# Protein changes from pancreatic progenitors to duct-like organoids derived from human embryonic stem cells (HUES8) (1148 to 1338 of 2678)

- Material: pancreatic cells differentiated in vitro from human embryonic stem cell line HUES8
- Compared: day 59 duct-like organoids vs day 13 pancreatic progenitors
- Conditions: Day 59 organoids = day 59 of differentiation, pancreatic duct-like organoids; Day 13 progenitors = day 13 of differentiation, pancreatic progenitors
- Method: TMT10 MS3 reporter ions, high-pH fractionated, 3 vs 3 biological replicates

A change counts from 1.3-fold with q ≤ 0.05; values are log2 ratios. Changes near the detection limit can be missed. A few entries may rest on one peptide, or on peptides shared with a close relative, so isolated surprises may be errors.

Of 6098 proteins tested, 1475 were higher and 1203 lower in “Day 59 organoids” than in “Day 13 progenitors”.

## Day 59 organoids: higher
- Nondiscriminating glutamyl-tRNA synthetase EARS2, mitochondrial (EARS2) [Q5JPH6] — +0.8, 3/3 agree, q=8e-05
- Programmed cell death protein 4 (PDCD4) [Q53EL6] — +0.8, 3/3 agree, q=9e-05
- NADH-ubiquinone oxidoreductase 75 kDa subunit, mitochondrial (NDUFS1) [P28331] — +0.8, 3/3 agree, q=6e-05
- Propionyl-CoA carboxylase beta chain, mitochondrial (PCCB) [P05166] — +0.8, 3/3 agree, q=6e-05
- Secreted frizzled-related protein 5 (SFRP5) [Q5T4F7] — +0.8, 3/3 agree, q=0.0008
- NADH dehydrogenase [ubiquinone] iron-sulfur protein 6, mitochondrial (NDUFS6) [O75380] — +0.8, 3/3 agree, q=6e-05
- ATP-citrate synthase (ACLY) [P53396] — +0.8, 3/3 agree, q=6e-05
- Intermembrane lipid transfer protein VPS13D (VPS13D) [Q5THJ4] — +0.8, 3/3 agree, q=0.03
- Platelet-activating factor acetylhydrolase 2, cytoplasmic (PAFAH2) [Q99487] — +0.8, 3/3 agree, q=0.0008
- Transcription factor JunD (JUND) [P17535] — +0.8, 3/3 agree, q=0.0002
- Voltage-gated monoatomic cation channel TMEM109 (TMEM109) [Q9BVC6] — +0.8, 3/3 agree, q=0.0002
- B-cell receptor-associated protein 31 (BCAP31) [P51572] — +0.8, 3/3 agree, q=9e-05
- Cytochrome b-c1 complex subunit 6, mitochondrial (UQCRH) [P07919] — +0.8, 3/3 agree, q=0.0001
- Choline transporter-like protein 1 (SLC44A1) [Q8WWI5] — +0.8, 3/3 agree, q=0.005
- Golgi membrane protein 1 (GOLM1) [Q8NBJ4] — +0.8, 3/3 agree, q=0.0003
- Receptor expression-enhancing protein 6 (REEP6) [Q96HR9] — +0.8, 3/3 agree, q=0.0002
- Lysosomal acid lipase/cholesteryl ester hydrolase (LIPA) [P38571] — +0.8, 3/3 agree, q=0.001
- Protein FAM83B (FAM83B) [Q5T0W9] — +0.8, 3/3 agree, q=0.003
- Sigma non-opioid intracellular receptor 1 (SIGMAR1) [Q99720] — +0.8, 3/3 agree, q=0.04
- Lysophosphatidic acid phosphatase type 6 (ACP6) [Q9NPH0] — +0.8, 3/3 agree, q=0.0003
- Epiplakin (EPPK1) [P58107] — +0.8, 3/3 agree, q=6e-05
- Citramalyl-CoA lyase, mitochondrial (CLYBL) [Q8N0X4] — +0.8, 3/3 agree, q=0.001
- Sorting nexin-33 (SNX33) [Q8WV41] — +0.8, 3/3 agree, q=0.0003
- Actin-binding protein WASF2 (WASF2) [Q9Y6W5] — +0.8, 3/3 agree, q=0.0003
- Protein kinase C and casein kinase substrate in neurons protein 2 (PACSIN2) [Q9UNF0] — +0.8, 3/3 agree, q=6e-05
- CD2-associated protein (CD2AP) [Q9Y5K6] — +0.8, 3/3 agree, q=6e-05
- UDP-glucose 6-dehydrogenase (UGDH) [O60701] — +0.8, 3/3 agree, q=8e-05
- ADP-ribose pyrophosphatase, mitochondrial (NUDT9) [Q9BW91] — +0.8, 3/3 agree, q=9e-05
- Transcription factor GATA-6 (GATA6) [Q92908] — +0.8, 3/3 agree, q=0.002
- ADP/ATP translocase 2 (SLC25A5) [P05141] — +0.8, 3/3 agree, q=0.0004
- MPP6 — +0.8, 3/3 agree, q=6e-05
- Asparagine synthetase [glutamine-hydrolyzing] (ASNS) [P08243] — +0.8, 3/3 agree, q=7e-05
- Dystrophin (DMD) [P11532] — +0.8, 3/3 agree, q=0.0004
- Isovaleryl-CoA dehydrogenase, mitochondrial (IVD) [P26440] — +0.8, 3/3 agree, q=0.0002
- ATP5L — +0.8, 3/3 agree, q=0.0008
- Serpin B6 (SERPINB6) [P35237] — +0.8, 3/3 agree, q=0.0003
- Phosphopantothenate--cysteine ligase (PPCS) [Q9HAB8] — +0.8, 3/3 agree, q=6e-05
- Vesicle transport protein USE1 (USE1) [Q9NZ43] — +0.8, 3/3 agree, q=0.0009
- Calcium uniporter protein, mitochondrial (MCU) [Q8NE86] — +0.8, 3/3 agree, q=0.0004
- Interferon-related developmental regulator 1 (IFRD1) [O00458] — +0.8, 3/3 agree, q=0.001
- NADH dehydrogenase [ubiquinone] 1 beta subcomplex subunit 4 (NDUFB4) [O95168] — +0.8, 3/3 agree, q=0.0005
- Glutamine--fructose-6-phosphate aminotransferase [isomerizing] 1 (GFPT1) [Q06210] — +0.8, 3/3 agree, q=6e-05
- Keratin, type I cytoskeletal 19 (KRT19) [P08727] — +0.8, 3/3 agree, q=6e-05
- Very-long-chain enoyl-CoA reductase (TECR) [Q9NZ01] — +0.8, 3/3 agree, q=6e-05
- ATP5E — +0.8, 3/3 agree, q=6e-05
- Ras-related protein Rap-2b (RAP2B) [P61225] — +0.8, 3/3 agree, q=0.0002
- FYVE and coiled-coil domain-containing protein 1 (FYCO1) [Q9BQS8] — +0.8, 3/3 agree, q=0.0004
- Hypoxia up-regulated protein 1 (HYOU1) [Q9Y4L1] — +0.8, 3/3 agree, q=6e-05
- Vesicle transport protein SFT2B (SFT2D2) [O95562] — +0.8, 3/3 agree, q=0.0007
- 60 kDa heat shock protein, mitochondrial (HSPD1) [P10809] — +0.8, 3/3 agree, q=6e-05
- Protein jagunal homolog 1 (JAGN1) [Q8N5M9] — +0.8, 3/3 agree, q=0.0004
- Cdc42-interacting protein 4 (TRIP10) [Q15642] — +0.8, 3/3 agree, q=6e-05
- NADH dehydrogenase [ubiquinone] 1 alpha subcomplex subunit 11 (NDUFA11) [Q86Y39] — +0.8, 3/3 agree, q=0.0004
- Protein disulfide-isomerase A3 (PDIA3) [P30101] — +0.8, 3/3 agree, q=6e-05
- N(G),N(G)-dimethylarginine dimethylaminohydrolase 1 (DDAH1) [O94760] — +0.8, 3/3 agree, q=6e-05
- GrpE protein homolog 1, mitochondrial (GRPEL1) [Q9HAV7] — +0.8, 3/3 agree, q=6e-05
- Methylenetetrahydrofolate reductase (NADPH) (MTHFR) [P42898] — +0.8, 3/3 agree, q=0.001
- Syntaxin-binding protein 3 (STXBP3) [O00186] — +0.8, 3/3 agree, q=6e-05
- Transcription factor p65 (RELA) [Q04206] — +0.8, 3/3 agree, q=6e-05
- NADH dehydrogenase [ubiquinone] flavoprotein 1, mitochondrial (NDUFV1) [P49821] — +0.8, 3/3 agree, q=6e-05
- ATP5F1 — +0.8, 3/3 agree, q=0.0001
- ADP/ATP translocase 1 (SLC25A4) [P12235] — +0.8, 3/3 agree, q=0.0003
- Peptidyl-prolyl cis-trans isomerase C (PPIC) [P45877] — +0.8, 3/3 agree, q=0.0002
- Fatty acid CoA ligase Acsl3 (ACSL3) [O95573] — +0.8, 3/3 agree, q=0.0001
- DnaJ homolog subfamily A member 3, mitochondrial (DNAJA3) [Q96EY1] — +0.8, 3/3 agree, q=0.0001
- Argininosuccinate lyase (ASL) [P04424] — +0.8, 3/3 agree, q=0.0004
- Transducin beta-like protein 2 (TBL2) [Q9Y4P3] — +0.8, 3/3 agree, q=0.0006
- 6-phosphofructo-2-kinase/fructose-2,6-bisphosphatase 3 (PFKFB3) [Q16875] — +0.8, 3/3 agree, q=0.0002
- Surfeit locus protein 1 (SURF1) [Q15526] — +0.8, 3/3 agree, q=0.01
- Protein disulfide-isomerase A4 (PDIA4) [P13667] — +0.8, 3/3 agree, q=7e-05
- Transmembrane emp24 domain-containing protein 9 (TMED9) [Q9BVK6] — +0.8, 3/3 agree, q=0.0001
- Protein shisa-2 homolog (SHISA2) [Q6UWI4] — +0.8, 3/3 agree, q=0.002
- Chloride intracellular channel protein 5 (CLIC5) [Q9NZA1] — +0.8, 3/3 agree, q=0.003
- Protein S100-A11 (S100A11) [P31949] — +0.8, 3/3 agree, q=0.0002
- AARS — +0.8, 3/3 agree, q=7e-05
- L-lactate dehydrogenase A chain (LDHA) [P00338] — +0.8, 3/3 agree, q=0.0001
- Nck-associated protein 5-like (NCKAP5L) [Q9HCH0] — +0.8, 3/3 agree, q=0.002
- Ras-related protein Rab-14 (RAB14) [P61106] — +0.8, 3/3 agree, q=0.0001
- Endoplasmic reticulum lectin 1 (ERLEC1) [Q96DZ1] — +0.8, 3/3 agree, q=0.0002
- NADH dehydrogenase [ubiquinone] 1 alpha subcomplex subunit 2 (NDUFA2) [O43678] — +0.8, 3/3 agree, q=7e-05
- Ras-related protein Rap-2a (RAP2A) [P10114] — +0.8, 3/3 agree, q=0.002
- Tetraspanin-6 (TSPAN6) [O43657] — +0.8, 3/3 agree, q=0.009
- SUN domain-containing protein 1 (SUN1) [O94901] — +0.8, 3/3 agree, q=0.001
- TOM1-like protein 2 (TOM1L2) [Q6ZVM7] — +0.8, 3/3 agree, q=0.0002
- NADPH--cytochrome P450 reductase (POR) [P16435] — +0.8, 3/3 agree, q=0.0002
- Calcium-binding and coiled-coil domain-containing protein 1 (CALCOCO1) [Q9P1Z2] — +0.8, 3/3 agree, q=0.0003
- 2-oxoisovalerate dehydrogenase subunit alpha, mitochondrial (BCKDHA) [P12694] — +0.8, 3/3 agree, q=0.0001
- Peptidyl-prolyl cis-trans isomerase F, mitochondrial (PPIF) [P30405] — +0.8, 3/3 agree, q=8e-05
- Fibroblast growth factor receptor 3 (FGFR3) [P22607] — +0.8, 3/3 agree, q=0.02
- Transmembrane emp24 domain-containing protein 10 (TMED10) [P49755] — +0.8, 3/3 agree, q=0.0003
- Delta(24)-sterol reductase (DHCR24) [Q15392] — +0.8, 3/3 agree, q=6e-05
- Endoplasmic reticulum transmembrane helix translocase (ATP13A1) [Q9HD20] — +0.8, 3/3 agree, q=0.0007
- NADH-cytochrome b5 reductase 1 (CYB5R1) [Q9UHQ9] — +0.8, 3/3 agree, q=0.0002
- Peptidyl-prolyl cis-trans isomerase B (PPIB) [P23284] — +0.8, 3/3 agree, q=8e-05
- Probable ATP-dependent RNA helicase DDX49 (DDX49) [Q9Y6V7] — +0.8, 3/3 agree, q=0.0002

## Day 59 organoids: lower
- Acyl-CoA-binding domain-containing protein 6 (ACBD6) [Q9BR61] — -0.6, 3/3 agree, q=0.001
- Nuclear cap-binding protein subunit 1 (NCBP1) [Q09161] — -0.6, 3/3 agree, q=0.0001
- HDGFRP2 — -0.6, 3/3 agree, q=0.0001
- Serine-protein kinase ATM (ATM) [Q13315] — -0.6, 3/3 agree, q=0.0006
- AKAP2 — -0.6, 3/3 agree, q=0.001
- DBIRD complex subunit ZNF326 (ZNF326) [Q5BKZ1] — -0.6, 3/3 agree, q=0.0003
- Bromodomain-containing protein 2 (BRD2) [P25440] — -0.6, 3/3 agree, q=0.0004
- Tyrosyl-DNA phosphodiesterase 2 (TDP2) [O95551] — -0.6, 3/3 agree, q=0.0004
- Ubiquitin-conjugating enzyme E2 S (UBE2S) [Q16763] — -0.6, 3/3 agree, q=0.002
- Cilia- and flagella-associated protein 36 (CFAP36) [Q96G28] — -0.6, 3/3 agree, q=0.0005
- Histone-lysine N-methyltransferase EHMT1 (EHMT1) [Q9H9B1] — -0.6, 3/3 agree, q=0.0002
- Integrin-linked kinase-associated serine/threonine phosphatase 2C (ILKAP) [Q9H0C8] — -0.6, 3/3 agree, q=0.0002
- NAD(+) hydrolase SARM1 (SARM1) [Q6SZW1] — -0.6, 3/3 agree, q=0.0003
- C5orf51 — -0.6, 3/3 agree, q=0.0005
- CREB-binding protein (CREBBP) [Q92793] — -0.6, 3/3 agree, q=0.0009
- Histone-lysine N-methyltransferase 2B (KMT2B) [Q9UMN6] — -0.6, 3/3 agree, q=0.003
- Reticulocalbin-2 (RCN2) [Q14257] — -0.6, 3/3 agree, q=0.0001
- Mediator of RNA polymerase II transcription subunit 28 (MED28) [Q9H204] — -0.6, 3/3 agree, q=0.001
- MAP7 domain-containing protein 1 (MAP7D1) [Q3KQU3] — -0.6, 3/3 agree, q=0.0005
- Proteasome activator complex subunit 3 (PSME3) [P61289] — -0.6, 3/3 agree, q=0.0001
- Glycylpeptide N-tetradecanoyltransferase 2 (NMT2) [O60551] — -0.6, 3/3 agree, q=0.001
- Phosphoribosylformylglycinamidine synthase (PFAS) [O15067] — -0.6, 3/3 agree, q=0.0002
- Eukaryotic translation initiation factor 1b (EIF1B) [O60739] — -0.6, 3/3 agree, q=0.003
- Replication factor C subunit 3 (RFC3) [P40938] — -0.6, 3/3 agree, q=0.0002
- DNA repair protein XRCC1 (XRCC1) [P18887] — -0.6, 3/3 agree, q=0.0002
- Signal recognition particle 14 kDa protein (SRP14) [P37108] — -0.6, 3/3 agree, q=0.0001
- HAUS augmin-like complex subunit 5 (HAUS5) [O94927] — -0.6, 3/3 agree, q=0.02
- Heterogeneous nuclear ribonucleoprotein H3 (HNRNPH3) [P31942] — -0.6, 3/3 agree, q=0.0001
- Peroxidasin homolog (PXDN) [Q92626] — -0.6, 3/3 agree, q=0.0001
- WD repeat-containing protein WRAP73 (WRAP73) [Q9P2S5] — -0.6, 3/3 agree, q=0.002
- Synaptic vesicle membrane protein VAT-1 homolog (VAT1) [Q99536] — -0.6, 3/3 agree, q=0.0001
- Ras-related protein Rab-4A (RAB4A) [P20338] — -0.6, 3/3 agree, q=0.0007
- Cytosolic carboxypeptidase 1 (AGTPBP1) [Q9UPW5] — -0.6, 3/3 agree, q=0.001
- NGFI-A-binding protein 1 (NAB1) [Q13506] — -0.6, 3/3 agree, q=0.003
- E3 ubiquitin-protein ligase UHRF2 (UHRF2) [Q96PU4] — -0.6, 3/3 agree, q=0.001
- Centrin-2 (CETN2) [P41208] — -0.6, 3/3 agree, q=0.0001
- DNA-3-methyladenine glycosylase (MPG) [P29372] — -0.6, 3/3 agree, q=0.0003
- Chronophin (PDXP) [Q96GD0] — -0.6, 3/3 agree, q=0.0004
- Actin-binding protein WASF3 (WASF3) [Q9UPY6] — -0.6, 3/3 agree, q=0.008
- Zinc finger protein 532 (ZNF532) [Q9HCE3] — -0.6, 3/3 agree, q=0.004
- Poly(rC)-binding protein 2 (PCBP2) [Q15366] — -0.6, 3/3 agree, q=0.0001
- Structural maintenance of chromosomes protein 5 (SMC5) [Q8IY18] — -0.6, 3/3 agree, q=0.0003
- Pre-mRNA cleavage complex 2 protein Pcf11 (PCF11) [O94913] — -0.6, 3/3 agree, q=0.02
- DCN1-like protein 3 (DCUN1D3) [Q8IWE4] — -0.6, 3/3 agree, q=0.007
- Patatin-like phospholipase domain-containing protein 6 (PNPLA6) [Q8IY17] — -0.6, 3/3 agree, q=0.0007
- Serine/threonine-protein kinase 4 (STK4) [Q13043] — -0.6, 3/3 agree, q=0.0003
- Telomere-associated protein RIF1 (RIF1) [Q5UIP0] — -0.6, 3/3 agree, q=0.0002
- Sister chromatid cohesion protein DCC1 (DSCC1) [Q9BVC3] — -0.6, 3/3 agree, q=0.0007
- Mediator of RNA polymerase II transcription subunit 8 (MED8) [Q96G25] — -0.6, 3/3 agree, q=0.0003
- UPF0489 protein C5orf22 (C5orf22) [Q49AR2] — -0.6, 3/3 agree, q=0.0007
- Unconventional myosin-Va (MYO5A) [Q9Y4I1] — -0.6, 3/3 agree, q=0.007
- Flotillin-2 (FLOT2) [Q14254] — -0.6, 3/3 agree, q=0.0004
- Transcription initiation factor TFIID subunit 9B (TAF9B) [Q9HBM6] — -0.6, 3/3 agree, q=0.0004
- Zinc finger protein 280C (ZNF280C) [Q8ND82] — -0.6, 3/3 agree, q=0.0009
- RNA-binding protein 6 (RBM6) [P78332] — -0.6, 3/3 agree, q=0.002
- Acid sphingomyelinase-like phosphodiesterase 3b (SMPDL3B) [Q92485] — -0.6, 3/3 agree, q=0.006
- Mitochondrial protein C2orf69 (C2orf69) [Q8N8R5] — -0.6, 3/3 agree, q=0.003
- Protein Wiz (WIZ) [O95785] — -0.6, 3/3 agree, q=0.0006
- Adenylate kinase isoenzyme 1 (AK1) [P00568] — -0.6, 3/3 agree, q=0.0001
- SURP and G-patch domain-containing protein 2 (SUGP2) [Q8IX01] — -0.6, 3/3 agree, q=0.0002
- Ras GTPase-activating protein nGAP (RASAL2) [Q9UJF2] — -0.6, 3/3 agree, q=0.002
- ATP-dependent RNA helicase DDX19B (DDX19B) [Q9UMR2] — -0.6, 3/3 agree, q=0.002
- Mediator of RNA polymerase II transcription subunit 27 (MED27) [Q6P2C8] — -0.6, 3/3 agree, q=0.0007
- Transcription initiation factor TFIID subunit 12 (TAF12) [Q16514] — -0.6, 3/3 agree, q=0.003
- E3 ubiquitin-protein ligase TRIP12 (TRIP12) [Q14669] — -0.6, 3/3 agree, q=0.0002
- Melanoma-associated antigen D2 (MAGED2) [Q9UNF1] — -0.6, 3/3 agree, q=0.0001
- Upstream stimulatory factor 1 (USF1) [P22415] — -0.6, 3/3 agree, q=0.0009
- Rho GTPase-activating protein 17 (ARHGAP17) [Q68EM7] — -0.6, 3/3 agree, q=0.0002
- Nucleosome assembly protein 1-like 4 (NAP1L4) [Q99733] — -0.6, 3/3 agree, q=0.0001
- SR-related and CTD-associated factor 8 (SCAF8) [Q9UPN6] — -0.6, 3/3 agree, q=0.0007
- Lysosomal acid phosphatase (ACP2) [P11117] — -0.6, 3/3 agree, q=0.0001
- Poly(A) polymerase alpha (PAPOLA) [P51003] — -0.6, 3/3 agree, q=0.0002
- Phosphatidylinositol 3,4,5-trisphosphate 5-phosphatase 2 (INPPL1) [O15357] — -0.6, 3/3 agree, q=0.0002
- Peptidyl-prolyl cis-trans isomerase NIMA-interacting 1 (PIN1) [Q13526] — -0.6, 3/3 agree, q=0.0002
- Ubiquitin carboxyl-terminal hydrolase 10 (USP10) [Q14694] — -0.6, 3/3 agree, q=0.0003
- Nuclear receptor corepressor 2 (NCOR2) [Q9Y618] — -0.6, 3/3 agree, q=0.001
- Protein diaphanous homolog 3 (DIAPH3) [Q9NSV4] — -0.6, 3/3 agree, q=0.03
- E3 SUMO-protein ligase PIAS4 (PIAS4) [Q8N2W9] — -0.6, 3/3 agree, q=0.001
- Protein SCAI (SCAI) [Q8N9R8] — -0.6, 3/3 agree, q=0.003
- Latexin (LXN) [Q9BS40] — -0.6, 3/3 agree, q=0.002
- Septin-11 (SEPTIN11) [Q9NVA2] — -0.6, 3/3 agree, q=0.0001
- Rap guanine nucleotide exchange factor 1 (RAPGEF1) [Q13905] — -0.6, 3/3 agree, q=0.002
- Ubiquitin carboxyl-terminal hydrolase 42 (USP42) [Q9H9J4] — -0.6, 3/3 agree, q=0.006
- Cytosolic Fe-S cluster assembly factor NUBP1 (NUBP1) [P53384] — -0.6, 3/3 agree, q=0.003
- B-cell CLL/lymphoma 7 protein family member A (BCL7A) [Q4VC05] — -0.6, 3/3 agree, q=0.0002
- RNA-binding protein 45 (RBM45) [Q8IUH3] — -0.6, 3/3 agree, q=0.0009
- Mediator of RNA polymerase II transcription subunit 22 (MED22) [Q15528] — -0.6, 3/3 agree, q=0.0004
- Replication protein A 70 kDa DNA-binding subunit (RPA1) [P27694] — -0.6, 3/3 agree, q=0.0002
- Retinal rod rhodopsin-sensitive cGMP 3',5'-cyclic phosphodiesterase subunit delta (PDE6D) [O43924] — -0.6, 3/3 agree, q=0.001
- Integrator complex assembly factor WDR73 (WDR73) [Q6P4I2] — -0.6, 3/3 agree, q=0.002
- Fibulin-1 (FBLN1) [P23142] — -0.6, 3/3 agree, q=0.001
- HLA class II histocompatibility antigen, DQ beta 1 chain (HLA-DQB1) [P01920] — -0.6, 3/3 agree, q=0.002
- MRG/MORF4L-binding protein (MRGBP) [Q9NV56] — -0.6, 3/3 agree, q=0.001
- Protein ECT2 (ECT2) [Q9H8V3] — -0.6, 3/3 agree, q=0.003
- Kinetochore-associated protein NSL1 homolog (NSL1) [Q96IY1] — -0.6, 3/3 agree, q=0.004
- cGMP-specific 3',5'-cyclic phosphodiesterase (PDE5A) [O76074] — -0.6, 3/3 agree, q=0.0002